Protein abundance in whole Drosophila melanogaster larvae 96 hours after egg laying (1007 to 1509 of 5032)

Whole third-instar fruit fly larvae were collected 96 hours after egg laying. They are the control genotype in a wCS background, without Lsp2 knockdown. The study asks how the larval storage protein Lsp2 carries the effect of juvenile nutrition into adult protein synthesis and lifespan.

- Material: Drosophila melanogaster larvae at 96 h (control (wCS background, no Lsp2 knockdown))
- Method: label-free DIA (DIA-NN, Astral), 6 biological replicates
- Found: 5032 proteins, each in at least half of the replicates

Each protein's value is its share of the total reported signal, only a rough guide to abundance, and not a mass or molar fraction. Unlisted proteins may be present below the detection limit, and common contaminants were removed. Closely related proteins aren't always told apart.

Ensconsin, isoform F (ens): 0.015%; Replication protein A 70 kDa DNA-binding subunit (RPA1): 0.015%; Annexin B10 (AnxB10): 0.015%; GEO12084p1 (Dmel\CG15369): 0.015%; IP11926p (Dmel\CG11893): 0.015%; Eukaryotic translation initiation factor 3 subunit D-1 (eIF3d1): 0.015%; L-lactate dehydrogenase (Ldh): 0.015%; Ras-related protein Rab-2 (Rab2): 0.015%; LD45195p (Non2): 0.015%; FI03416p (Ugt37D1): 0.015%; Midasin (Dmel\CG13185): 0.014%; Eukaryotic peptide chain release factor subunit 1 (eRF1): 0.014%; C11.1, isoform A (c11.1): 0.014%; RE43539p (1A3): 0.014%; 26S proteasome non-ATPase regulatory subunit 13 (Rpn9): 0.014%; Otopetrin-like a, isoform G (OtopLa): 0.014%; Uncharacterized protein, isoform B (CK02656): 0.014%; kynurenine--oxoglutarate transaminase (Kyat): 0.014%; Electrogenic aspartate/glutamate antiporter Aralar, mitochondrial (Aralar): 0.014%; LDLR chaperone boca (boca): 0.014%.
Uncharacterized protein, isoform A (CG10727): 0.014%; 205 kDa microtubule-associated protein (Map205): 0.014%; Growth factor receptor-bound protein 2 (drk): 0.014%; Chromatin assembly factor 1 p55 subunit (Caf1-55): 0.014%; ATP-dependent RNA helicase bel (bel): 0.014%; 3'(2'),5'-bisphosphate nucleotidase 1 (Dmel\CG7789): 0.014%; SD04017p (Dmel\CG1902): 0.014%; Protein Pixie (pix): 0.014%; Nose resistant-to-fluoxetine protein N-terminal domain-containing protein (Dmel\CG14205): 0.014%; Troponin C, isoform 3 (TpnC73F): 0.014%; Uncharacterized protein, isoform A (Snrk): 0.014%; Cuticular protein 47Eb (Cpr47Eb): 0.014%; Tyrosine-protein kinase-like otk (otk): 0.014%; Succinate-semialdehyde dehydrogenase (Ssadh): 0.014%; Multidrug-Resistance like protein 1, isoform I (MRP): 0.014%; LD34157p (Dmel\CG10184): 0.014%; Interleukin enhancer-binding factor 2 homolog (CG5641): 0.014%; GTP-binding nuclear protein Ran (Ran): 0.014%; AT08565p (Txl): 0.014%; ADP-ribosylation factor GTPase activating protein 1, isoform A (ArfGAP1): 0.014%.
Protein Mo25 (Mo25): 0.014%; Glutathione S transferase O1 (GstO1): 0.014%; Ras-related protein Rab5 (Rab5): 0.014%; Cyclin-dependent kinase 12 (Cdk12): 0.014%; Cytochrome c oxidase subunit 5B, isoform A (COX5B): 0.014%; Nedd8-conjugating enzyme UbcE2M (UbcE2M): 0.014%; Actin-related protein 2/3 complex subunit 5 (Arpc5): 0.014%; FI03653p (Dmel\CG6230): 0.014%; Alpha-amylase A (Amy-p/Amy-d): 0.014%; Coatomer subunit gamma (gammaCOP): 0.014%; Unconventional myosin ID (Myo31DF): 0.014%; GH01208p (Dmel\CG17292): 0.014%; Dek, isoform C (Dek): 0.014%; GH07049p (Dmel\CG6409): 0.014%; Cytochrome P450 4d1 (Cyp4d1): 0.014%; Probable prefoldin subunit 5 (Pfdn5): 0.014%; Lysine--tRNA ligase (LysRS): 0.014%; Protein mago nashi (mago): 0.014%; Enoyl-CoA delta isomerase 1, mitochondrial (Dmel\CG4598): 0.014%; CTP synthase (Ctps): 0.014%.
Syncrip, isoform J (Syp): 0.014%; LP04239p (Dmel\CG32249): 0.014%; Limpet, isoform J (Lmpt): 0.014%; Papilin (Ppn): 0.014%; Intermembrane lipid transfer protein Vps13 (Vps13): 0.013%; Ras-related protein Rab6 (Rab6): 0.013%; Protein tudor (tud): 0.013%; Kinesin heavy chain (Khc): 0.013%; Pre-mRNA-processing factor 17 (CDC40): 0.013%; Eb1, isoform A (Eb1): 0.013%; NADH dehydrogenase [ubiquinone] 1 alpha subcomplex subunit 8 (ND-19): 0.013%; Signal peptidase complex catalytic subunit SEC11 (twr): 0.013%; Eukaryotic initiation factor 4A-III (CG7483): 0.013%; GH14779p (Dmel\CG7054): 0.013%; E3 SUMO-protein ligase RanBP2 (Nup358): 0.013%; FI02892p (Marc): 0.013%; Glycerol-3-phosphate acyltransferase 4, isoform D (Gpat4): 0.013%; Esterase-6 (Est-6): 0.013%; UPF0184 protein CG14818 (CG14818): 0.013%; 1,4-alpha-glucan branching enzyme (Agbe): 0.013%.
Myosin heavy chain 95F (jar): 0.013%; Ecdysone-induced protein 63F 1, isoform C (Eip63F-1): 0.013%; Tudor and KH domain-containing protein homolog (papi): 0.013%; UDP-glucose:glycoprotein glucosyltransferase (Uggt): 0.013%; Actin-related protein 1 (Arp1): 0.013%; Transmembrane 9 superfamily member (TM9SF3): 0.013%; Golgi SNAP receptor complex member 1 (Gos28): 0.013%; FI17828p1 (Fas3): 0.013%; Sodium chloride cotransporter 69, isoform C (Ncc69): 0.013%; Ribosome biogenesis protein BOP1 homolog (CG5033): 0.013%; ATP-dependent RNA helicase (cg5800): 0.013%; 1-Acylglycerol-3-phosphate O-acyltransferase 3, isoform E (Agpat3): 0.013%; CRAL-TRIO domain-containing protein (Dmel\CG33966): 0.013%; Large ribosomal subunit protein uL1m (mRpL1): 0.013%; Dynein light intermediate chain (Dlic): 0.013%; LD23875p (Dmel\CG10565): 0.013%; Ribose-phosphate pyrophosphokinase 2 (Prps): 0.013%; ER membrane protein complex subunit 7 (EMC7): 0.013%; Mekk1, isoform B (Mekk1): 0.013%; Large ribosomal subunit protein uL30m (mRpL30): 0.013%.
Deoxyuridine 5'-triphosphate nucleotidohydrolase (dUTPase): 0.013%; GH28833p (CG2640): 0.013%; Probable arginine--tRNA ligase, cytoplasmic (ArgRS): 0.013%; Sh3beta, isoform E (Sh3beta): 0.013%; Large ribosomal subunit protein mL46 (mRpL46): 0.013%; Protein purity of essence (poe): 0.013%; CLIP domain-containing serine protease (SP18): 0.013%; RNA-binding protein 1 (Rbp1): 0.013%; Small ribosomal subunit protein eS1 (RpS3A): 0.013%; NPC intracellular cholesterol transporter 2 homolog a (Npc2a): 0.013%; Cytochrome c oxidase subunit 1 (mt:CoI): 0.013%; Lipid droplet-associated hydrolase (sturkopf): 0.013%; Dynamin related protein 1, isoform A (Drp1): 0.013%; Uncharacterized protein, isoform B (Dmel\CG6972): 0.013%; Phosphoserine aminotransferase (Psat): 0.013%; 5' nucleotidase B, isoform E (Nt5b): 0.013%; LD20793p (PeriA): 0.013%; GH19182p (Zasp66): 0.013%; Alpha-mannosidase (LManVI): 0.013%; Methionine--tRNA ligase, cytoplasmic (MetRS): 0.013%.
High mobility group protein D (HmgD): 0.013%; AT06125p (Dmel\CG6195): 0.013%; Uncharacterized protein, isoform G (CG6239): 0.013%; Myb protein (Myb): 0.013%; NADH dehydrogenase [ubiquinone] 1 beta subcomplex subunit 4 (ND-B15): 0.013%; Mannosyl-oligosaccharide glucosidase (GCS1): 0.013%; Cullin-associated NEDD8-dissociated protein 1 (Cand1): 0.013%; Nodal modulator 3 (Dmel\CG1371): 0.013%; Mitochondrial transcription factor A, isoform B (TFAM): 0.013%; FI16629p1 (CG15654): 0.013%; Pyrroline-5-carboxylate reductase (P5cr): 0.013%; Carboxypeptidase (anon-WO02059370.13): 0.013%; Myosin light chain alkali (Mlc1): 0.013%; Multidrug resistance protein 5, isoform E (Mrp5): 0.013%; Fasciclin-2 (Fas2): 0.013%; Adenylate kinase 1 (Ak1): 0.013%; Probable cytochrome P450 6d5 (Cyp6d5): 0.013%; vesicle-fusing ATPase (Vps4): 0.013%; non-specific serine/threonine protein kinase (par-1): 0.013%; Syntaxin-1A (Syx1A): 0.013%.
MIP14975p (Ntf-2): 0.012%; Ras-related protein Rac1 (Rac1): 0.012%; Translation machinery-associated protein 7 homolog (CG13364): 0.012%; Myosin-7a binding protein, isoform M (M7BP): 0.012%; Calcium/calmodulin-dependent protein kinase type II alpha chain (CaMKII): 0.012%; Hydroxylysine kinase (Dmel\CG31751): 0.012%; gamma-glutamylcyclotransferase (Dmel\CG4306): 0.012%; Uncharacterized protein, isoform A (Dmel\CG5381): 0.012%; GH07301p (CT9987): 0.012%; 1-Acylglycerol-3-phosphate O-acyltransferase 4, isoform A (Agpat4): 0.012%; Putative peptidyl-prolyl cis-trans isomerase dodo (dod): 0.012%; LP12049p (Dmel\CG5506): 0.012%; FI03324p (Dmel\CG4752): 0.012%; Transport and Golgi organization protein 1 (Tango1): 0.012%; FI21225p1 (unc-45): 0.012%; LD24721p (Sgt): 0.012%; LD44762p (Rab8): 0.012%; trypsin (Dmel\CG9673): 0.012%; BcDNA.GH11973 (rgn): 0.012%; Vacuolar protein sorting-associated protein 29 (Vps29): 0.012%.
Zinc finger protein su(Hw) (su(Hw)): 0.012%; Methylcrotonoyl-CoA carboxylase 1, isoform B (Mccc1): 0.012%; Mushroom-body expressed, isoform G (mub): 0.012%; Protein wntless (wls): 0.012%; alkaline phosphatase (Alp10): 0.012%; Probable cytochrome P450 12a4, mitochondrial (Cyp12a4): 0.012%; Serine/threonine-protein phosphatase PP2A (mts): 0.012%; Cdc42-interacting protein 4, isoform B (Cip4): 0.012%; Inactive selenide, water dikinase-like protein (Sps1): 0.012%; RH57257p (Dmel\CG7322): 0.012%; Phosphotransferase (Hex-C): 0.012%; Oligopeptide transporter 1 (CG32787): 0.012%; Laminin subunit gamma-1 (LanB2): 0.012%; AP-2 complex subunit alpha (AP-2alpha): 0.012%; Dynactin subunit 1 (DCTN1-p150): 0.012%; Titin (Sdb): 0.012%; Aminopeptidase (Dmel\CG8774): 0.012%; Protein ROP (Rop): 0.012%; NAD kinase 2, mitochondrial (Nadk2): 0.012%; Uncharacterized Golgi apparatus membrane protein-like protein CG5021 (CG5021): 0.012%.
cAMP-dependent protein kinase type II regulatory subunit (Pka-R2): 0.012%; S-formylglutathione hydrolase (Dmel\CG4390): 0.012%; Vacuolar protein sorting 20, isoform A (Vps20): 0.012%; Tetratricopeptide repeat protein 1 (Ttc1): 0.012%; Major facilitator superfamily (MFS) profile domain-containing protein (Dmel\CG15221): 0.012%; LD32469p (SC35): 0.012%; E3 ubiquitin-protein ligase Ufd4 (Ufd4): 0.012%; SD17974p (EG:125H10.1): 0.012%; LD05247p (Dmel\CG8839): 0.012%; LD47544p (CG1733): 0.012%; Probable NADH dehydrogenase [ubiquinone] iron-sulfur protein 7, mitochondrial (ND-20): 0.012%; Probable prefoldin subunit 4 (Pfdn4): 0.012%; Protein kinase, cAMP-dependent, regulatory subunit type 1, isoform O (Pka-R1): 0.012%; NADH dehydrogenase [ubiquinone] iron-sulfur protein 3, mitochondrial (ND-30): 0.012%; Ubiquitin-conjugating enzyme E2 S (Ubc7): 0.012%; ATP-binding cassette sub-family D member 1 (Abcd1): 0.012%; Short-chain specific acyl-CoA dehydrogenase, mitochondrial (Arc42): 0.012%; Glutamate carrier 1, isoform A (GC1): 0.012%; Protein HGH1 homolog (CG6073): 0.012%; Trifunctional purine biosynthetic protein adenosine-3 (Gart): 0.012%.
Uncharacterized protein (Dmel\CG3984): 0.012%; Trypsin epsilon (epsilonTry): 0.012%; Jitterbug, isoform N (jbug): 0.012%; HDC10707 (Dmel\CG43085): 0.011%; Coiled-coil domain-containing protein 43 (Dmel\CG9586): 0.011%; glutathione transferase (Dmel\CG33178): 0.011%; Twinfilin (twf): 0.011%; Vacuolar protein sorting-associated protein 35 (Vps35): 0.011%; Phenylalanine--tRNA ligase alpha subunit (alpha-PheRS): 0.011%; Fmr1, isoform G (Fmr1): 0.011%; Aminomethyltransferase (Dmel\CG6415): 0.011%; Probable cytochrome P450 9f2 (Cyp9f2): 0.011%; phosphoenolpyruvate carboxykinase (GTP) (Pepck2): 0.011%; Phenoloxidase-activating factor 2 (Sph242): 0.011%; Adenosine kinase (Adk2): 0.011%; Lethal (3) 80Fj, isoform A (l(3)80Fj): 0.011%; Ribosomal protein S6 kinase (S6k): 0.011%; Eukaryotic translation initiation factor 3 subunit M (eIF3m): 0.011%; Elongator complex protein 3 (Elp3): 0.011%; Ankyrin, isoform B (Ank): 0.011%.
Inositol hexakisphosphate and diphosphoinositol-pentakisphosphate kinase (l(1)G0196): 0.011%; IP04131p (Dmel\CG12883): 0.011%; Alanine--glyoxylate aminotransferase (Agxt): 0.011%; Ciz1 zinc finger protein, isoform A (Ciz1): 0.011%; Zinc carboxypeptidase A 1 (Dmel\CG2915): 0.011%; Cytochrome P450 9b2 (Cyp9b2): 0.011%; LD10016p (Dmel\CG2004): 0.011%; Eukaryotic translation initiation factor 3 subunit F-1 (eIF3f1): 0.011%; Ribulose-phosphate 3-epimerase (Rpe): 0.011%; Na/Ca-exchange protein, isoform G (Calx): 0.011%; Coactosin-like protein (Dmel\CG6891): 0.011%; Cytochrome P450 9c1 (Cyp9c1): 0.011%; LD30995p (Dmel\CG10098): 0.011%; Protein obstructor-E (obst-E): 0.011%; FI18122p1 (Snx1): 0.011%; CAP, isoform X (CAP): 0.011%; Lethal (2) k05819, isoform A (l(2)k05819): 0.011%; 26S proteasome non-ATPase regulatory subunit 8 (Rpn12): 0.011%; Peroxisomal membrane protein 34, isoform A (PMP34): 0.011%; IP21853p (Dmel\CG4462): 0.011%.
Transcription initiation factor IIA subunit 2 (TfIIA-S): 0.011%; Protein yellow (yellow-c): 0.011%; Protein NipSnap (Nipsnap): 0.011%; Microtubule-associated protein futsch (futsch): 0.011%; adenosine deaminase (Adgf-A): 0.011%; Pollux, isoform E (plx): 0.011%; 26S proteasome non-ATPase regulatory subunit 7 (Rpn8): 0.011%; Glucosamine-6-phosphate deaminase (Gnpda): 0.011%; Large ribosomal subunit protein eL19 (RpL19): 0.011%; Inactive glutathione S-transferase D3 (GstD3): 0.011%; GrpE protein homolog, mitochondrial (Roe1): 0.011%; sphingosine kinase (Sk2): 0.011%; Integrin beta-PS (mys): 0.011%; Peroxiredoxin 2540-2 (Prx6c): 0.011%; V-type proton ATPase subunit a (Vha100-5): 0.011%; DNA topoisomerase 2 (Top2): 0.011%; Proteasome assembly chaperone 1 (PSMG1): 0.011%; Cytochrome c oxidase assembly factor 7 homolog (Coa7): 0.011%; Large ribosomal subunit protein uL24m (mRpL24): 0.011%; alpha-1,2-Mannosidase (Edem2): 0.011%.
Phosphatidylserine decarboxylase proenzyme, mitochondrial (Pisd): 0.011%; Thioredoxin reductase 1, mitochondrial (Trxr1): 0.011%; GEO01111p1 (SkpA): 0.011%; Short-chain specific acyl-CoA dehydrogenase, mitochondrial (Dmel\CG4860): 0.011%; Probable small nuclear ribonucleoprotein Sm D2 (SmD2): 0.011%; Epidermal growth factor receptor pathway substrate clone 15, isoform B (Eps-15): 0.011%; Yuri gagarin, isoform B (yuri): 0.011%; Probable cytochrome P450 4s3 (Cyp4s3): 0.011%; DnaJ protein homolog 1 (DnaJ-1): 0.011%; ABC-type xenobiotic transporter (Mdr50): 0.011%; Purple acid phosphatase (Dmel\CG1637): 0.011%; RE12073p (Trabd): 0.011%; Replication factor A protein 2 (RPA2): 0.011%; Heat shock protein 27 (Hsp27): 0.011%; Phosphoacetylglucosamine mutase (nst): 0.011%; Secretory 24CD, isoform C (Sec24CD): 0.011%; Large ribosomal subunit protein eL30 (RpL30): 0.011%; F-actin-capping protein subunit alpha (cpa): 0.011%; Trehalase (Treh): 0.011%; Microtubule-associated protein (tau): 0.011%.
Cathepsin L1 (CtsL1): 0.011%; Isovaleryl-CoA dehydrogenase, mitochondrial (Dmel\CG6638): 0.011%; Thioredoxin-related transmembrane protein 1 (Dmel\CG5554): 0.011%; Cytochrome b5-related protein (Cyt-b5-r): 0.011%; N-acetyl-D-glucosamine kinase (Nagk): 0.011%; Secretory 31, isoform B (Sec31): 0.011%; Angiotensin-converting enzyme-related protein (Acer): 0.011%; Bloated, isoform E (blo): 0.011%; Ran binding protein 3, isoform B (RanBP3): 0.011%; Phosphoribosylformylglycinamidine synthase (Pfas): 0.011%; Ccp84Ag (Ccp84Ag): 0.011%; RE47284p (Dmel\CG2680): 0.011%; Aspartyl beta-hydroxylase, isoform L (Asph): 0.011%; Coiled-coil-helix-coiled-coil-helix domain containing 3 (Chchd3): 0.01%; Glyoxylate reductase/hydroxypyruvate reductase (CCG31673): 0.01%; Xaa-Pro aminopeptidase ApepP (ApepP): 0.01%; LD37516p (Dmel\CG11771): 0.01%; Glutathione S-transferase D4 (GstD4): 0.01%; Sideroflexin-2 (Sfxn2): 0.01%; Uncoordinated 115a, isoform H (Unc-115a): 0.01%.
Heterogeneous nuclear ribonucleoprotein 27C (Hrb27C): 0.01%; Peroxisomal assembly protein PEX3 (Pex3): 0.01%; Protein mesh (mesh): 0.01%; RE23139p1 (CG32920): 0.01%; IP11040p (Dmel\CG18547): 0.01%; HL01062p (nebu): 0.01%; H/ACA ribonucleoprotein complex subunit 4 (Nop60B): 0.01%; Vinculin (Vinc): 0.01%; Superoxide dismutase (Ccs): 0.01%; Transmembrane protein 70 homolog, mitochondrial (Tmem70): 0.01%; Protein farnesyltransferase/geranylgeranyltransferase type-1 subunit alpha (Fnta): 0.01%; Xaa-Pro dipeptidase (Dip-C): 0.01%; U6 snRNA-associated Sm-like protein LSm7 (LSm7): 0.01%; dihydropyrimidinase (CRMP): 0.01%; Protein lin-7 homolog (veli): 0.01%; Integral membrane protein 2 (Dmel\CG3662): 0.01%; Anion exchange protein (Ndae1): 0.01%; Glutamate-rich WD repeat-containing protein 1 (l(2)09851): 0.01%; Actin-related protein 2/3 complex subunit 2 (Arpc2): 0.01%; Dihydrolipoamide acetyltransferase component of pyruvate dehydrogenase complex (Dbct): 0.01%.
Complex I assembly factor Egm, mitochondrial (Egm): 0.01%; GM04645p (Ugt302C1): 0.01%; Uncharacterized protein, isoform A (Dmel\CG31087): 0.01%; Signal peptidase complex subunit 2 (Spase25): 0.01%; Ubiquitin carboxyl-terminal hydrolase (Usp14): 0.01%; Uncharacterized protein, isoform A (CG42325): 0.01%; Rabconnectin-3A (Rbcn-3A): 0.01%; Dynamin associated protein 160, isoform D (Dap160): 0.01%; Adipose-secreted signaling protein (Dmel\CG6983): 0.01%; Farnesyl pyrophosphate synthase (Fpps): 0.01%; Transcription initiation factor TFIID subunit 2 (Taf2): 0.01%; SET domain binding factor, isoform B (Sbf): 0.01%; AT03047p (Decay): 0.01%; isoleucine--tRNA ligase (IleRS-m): 0.01%; Endophilin-A (EndoA): 0.01%; Serine protease 1 (Jon99Cii/Jon99Ciii): 0.01%; Mitochondrial import inner membrane translocase subunit (Dmel\CG34132): 0.01%; Lysophospholipid acyltransferase 5 (nes): 0.01%; Protein lethal(3)malignant blood neoplasm 1 (l(3)mbn): 0.01%; LD34211p (Ykt6): 0.01%.
Translocation protein SEC62 (Trp1): 0.01%; Large ribosomal subunit protein uL14m (mRpL14): 0.0099%; AFG3 like matrix AAA peptidase subunit 2, isoform A (Afg3l2): 0.0099%; Protein transport protein Sec61 subunit beta (Sec61beta): 0.0099%; F-actin-capping protein subunit beta (cpb): 0.0099%; AMP deaminase (AMPdeam): 0.0099%; Coiled-coil and C2 domain-containing protein 1-like (l(2)gd1): 0.0099%; Uncharacterized protein, isoform B (Dmel\CG2269): 0.0099%; Heat shock protein 23 (Hsp23): 0.0099%; lysozyme (Dmel\CG16756): 0.0098%; GH12023p (Dmel\CG10286): 0.0098%; Peroxin-19 (Pex19): 0.0098%; Unextended protein (uex): 0.0098%; IP15825p (Stoml2): 0.0098%; Uncharacterized protein, isoform C (anon-WO0118547.398): 0.0097%; RNA helicase (DmRH5): 0.0097%; EN protein binding protein (Msr-110): 0.0097%; RNA helicase (mahe): 0.0097%; Sodium/potassium-transporting ATPase subunit beta-1 (nrv1): 0.0097%; Rrp4, isoform A (Rrp4): 0.0097%.
Not1, isoform C (Not1): 0.0097%; Calcium-transporting ATPase (SPoCk): 0.0097%; Probable hydroxyacid-oxoacid transhydrogenase, mitochondrial (T3dh): 0.0097%; Ubiquitin-conjugating enzyme E2-22 kDa (Ubc4): 0.0097%; GH11935p (Ostgamma): 0.0097%; Probable cytochrome P450 6a21 (Cyp6a21): 0.0097%; Sorting nexin-3 (Snx3): 0.0096%; Mevalonate kinase (Mvk): 0.0096%; Serine protease inhibitor 27A (Spn27A): 0.0096%; HDC05827 (Dmel\CG34228): 0.0096%; Iron-sulfur clusters transporter ABCB7, mitochondrial (ABCB7): 0.0096%; RE74917p (tobi): 0.0096%; Adrenodoxin-like protein 2, mitochondrial (Fdx2): 0.0096%; Alpha-mannosidase (LManI): 0.0096%; Succinate--CoA ligase (ScsbetaG): 0.0096%; Peptidoglycan-recognition protein SD (PGRP-SD): 0.0096%; 6-phosphofructo 2-kinase/fructose 2,6-bisphosphatase long form (Pfrx): 0.0096%; Thrombospondin, isoform A (Tsp): 0.0096%; LD45860p (REG): 0.0096%; Uncharacterized protein, isoform A (anon-38C.22): 0.0096%.
Like-AP180, isoform J (lap): 0.0095%; RE54230p (Dmel\CG30339): 0.0095%; Arginine methyltransferase 1 (Art1): 0.0095%; Coatomer subunit delta (deltaCOP): 0.0095%; Acyl-CoA-binding protein homolog (Acbp2): 0.0095%; Coiled-coil domain-containing protein 25 (Dmel\CG4593): 0.0095%; Huntingtin interacting protein 1 (Hip1): 0.0095%; Epoxide hydrolase (Jheh3): 0.0095%; inositol-polyphosphate 5-phosphatase (5PtaseI): 0.0095%; Alpha-Esterase-1 (alpha-Est1): 0.0095%; Large subunit GTPase 1 homolog (Ns3): 0.0095%; Large ribosomal subunit protein mL37 (mRpL37): 0.0095%; AT27578p (rin): 0.0095%; Very-long-chain (3R)-3-hydroxyacyl-CoA dehydratase (Hacd1): 0.0095%; Eukaryotic translation initiation factor 3 subunit L (eIF3l): 0.0095%; Serine/threonine-protein phosphatase 2B catalytic subunit 3 (CanA-14F): 0.0095%; Protein sly1 homolog (Slh): 0.0094%; GMP synthase (glutamine-hydrolyzing) (bur): 0.0094%; ATP-dependent RNA helicase abstrakt (abs): 0.0094%; Peptidase M14 carboxypeptidase A domain-containing protein (Dmel\CG7025): 0.0094%.
Chitinase 6, isoform C (Cht6): 0.0094%; Trypsin eta (etaTry): 0.0094%; Calcineurin-like phosphoesterase domain-containing protein (Mpped): 0.0094%; 10-formyltetrahydrofolate dehydrogenase (Dmel\CG8665): 0.0094%; GH04176p (Sip1): 0.0094%; RNA-binding protein Rsf1 (Rsf1): 0.0094%; ubiquitinyl hydrolase 1 (Usp10): 0.0094%; Glucosylceramidase (Gba1a): 0.0093%; Ferrochelatase, mitochondrial (FeCh): 0.0093%; V-type proton ATPase subunit S1 (VhaAC45): 0.0093%; Insulin-degrading enzyme (Ide): 0.0093%; Eukaryotic translation initiation factor 4E-binding protein Mextli (mxt): 0.0093%; FI06485p (CG7090): 0.0093%; Megalin, isoform A (mgl): 0.0093%; DNA damage-binding protein 1 (pic): 0.0093%; Fatty acid synthase 3 (FASN3): 0.0092%; FI20146p1 (Dme_CG7627): 0.0092%; Dynactin subunit 2 (DCTN2-p50): 0.0092%; Signal recognition particle subunit SRP72 (Srp72): 0.0092%; Enhancer of mRNA-decapping protein 4 homolog (Ge-1): 0.0092%.
Phenylalanine--tRNA ligase beta subunit (beta-PheRS): 0.0092%; GEO08456p1 (Dmel\CG30373): 0.0091%; GH10642p (hebe): 0.0091%; Carnitine palmitoyltransferase 2 (CPT2): 0.0091%; Leucine carboxyl methyltransferase 1 (BG:DS09217.4): 0.0091%; Chromodomain-helicase-DNA-binding protein Mi-2 homolog (Mi-2): 0.0091%; Spaetzle-processing enzyme (SPE): 0.0091%; FI20012p1 (tmod): 0.0091%; Phosphotransferase (Hex-A): 0.0091%; FI01403p (Lcp65Ag3): 0.0091%; Ribosomal RNA processing protein 1 homolog (Nnp-1): 0.0091%; Beta-alanine synthase (pyd3): 0.0091%; Sin3A, isoform G (Sin3A): 0.0091%; RuvB-like helicase 2 (rept): 0.0091%; UDP-N-acetylglucosamine diphosphorylase (mmy): 0.0091%; BcDNA.GH07269 (Dmel\CG31705): 0.009%; Uncharacterized protein, isoform B (CG5477): 0.009%; Elongin-C (EloC): 0.009%; Transcription initiation factor TFIID subunit 1 (Taf1): 0.009%; Uncharacterized protein, isoform C (Dmel\CG5001): 0.009%.
EG:86E4.5 protein (Ocrl): 0.009%; Ubiquitin carboxyl-terminal hydrolase (Uch-L5): 0.009%; FI22810p1 (Dmel\CG5853): 0.0089%; Caseinolytic protease chaperone subunit, isoform C (ClpX): 0.0089%; ATP-dependent helicase brm (brm): 0.0089%; diphosphoinositol-polyphosphate diphosphatase (Aps): 0.0089%; Surfeit locus protein 4 homolog (Surf4): 0.0089%; Fatty acid synthase (FASN2): 0.0089%; Translocating chain-associated membrane protein (TRAM): 0.0089%; Bifunctional phosphopantetheine adenylyltransferase - Dephospho-CoA kinase (Ppat-Dpck): 0.0088%; Methionine aminopeptidase (MAP1A): 0.0088%; GH14572p (Gbp2): 0.0088%; Igloo, isoform A (igl): 0.0088%; Microsomal triacylglycerol transfer protein (Mtp): 0.0088%; Large ribosomal subunit protein uL22m (mRpL22): 0.0088%; LD45603p (EP(3)3622): 0.0088%; MAP kinase-activated protein kinase 2 (MAPk-Ak2): 0.0088%; Cubulin 2 (Cubn2): 0.0088%; RNA helicase (Mtr4): 0.0088%; Atlastin (atl): 0.0088%.
Chitinase 7 (Cht7): 0.0088%; Carnitine O-Acetyl-Transferase, isoform E (CRAT): 0.0088%; VAMP-associated protein 33kDa, isoform A (Vap33): 0.0088%; BM-40 (SPARC): 0.0087%; Acidic leucine-rich nuclear phosphoprotein 32 family member A (Anp32a): 0.0087%; Arginase (arg): 0.0087%; lactoylglutathione lyase (Glo1): 0.0087%; RNA helicase (Dmel\CG7878): 0.0087%; SAM50-like protein CG7639 (CG7639): 0.0087%; Probable maleylacetoacetate isomerase 2 (GstZ2): 0.0087%; TBC1 domain family member whacked (wkd): 0.0087%; Histone deacetylase 6, isoform G (HDAC6): 0.0087%; Adrenodoxin-like protein 1, mitochondrial (Fdx1): 0.0087%; Ubiquitin-like protein 5 (ubl): 0.0087%; Mitochondrial ribosomal protein L2 (mRpL2): 0.0087%; Dephospho-CoA kinase (Dpck): 0.0087%; Coatomer subunit beta (betaCOP): 0.0086%; Glia maturation factor (GMF): 0.0086%; Eukaryotic translation initiation factor 3 subunit E (eIF3e): 0.0086%; GH14494p (Dmel\CG17919): 0.0086%.
AT13091p (rngo): 0.0086%; Importin subunit alpha (Kap-alpha1): 0.0086%; LD21067p (PAPLA1): 0.0086%; Mitochondrial import inner membrane translocase subunit Tim8 (Tim8): 0.0086%; OCIA domain-containing protein 1 (asrij): 0.0086%; Farmer, isoform H (frm): 0.0086%; Secretory 24AB, isoform C (Sec24AB): 0.0086%; Splicing factor 3B subunit 3 (Sf3b3): 0.0086%; Translation initiation factor eIF2B subunit alpha (eIF2Balpha): 0.0085%; Alpha-galactosidase (CT24026): 0.0085%; Probable glucosamine 6-phosphate N-acetyltransferase (Gnpnat): 0.0085%; Vav guanine nucleotide exchange factor, isoform C (Vav): 0.0085%; Eukaryotic translation initiation factor 4C (eIF1A): 0.0085%; Nidogen (Ndg): 0.0084%; Tetraspanin (Tsp42El): 0.0084%; Lcp65Aa (Lcp65Aa): 0.0084%; FI12817p (Nrx-IV): 0.0084%; Sorting nexin (SH3PX1): 0.0084%; Small ribosomal subunit protein uS5m (mRpS5): 0.0084%; Probable cytochrome P450 4d14 (Cyp4d14): 0.0084%.
Glycine cleavage system H protein, mitochondrial (ppl): 0.0084%; Kenny, isoform B (key): 0.0084%; Cytochrome P450 6a8 (Cyp6a8): 0.0084%.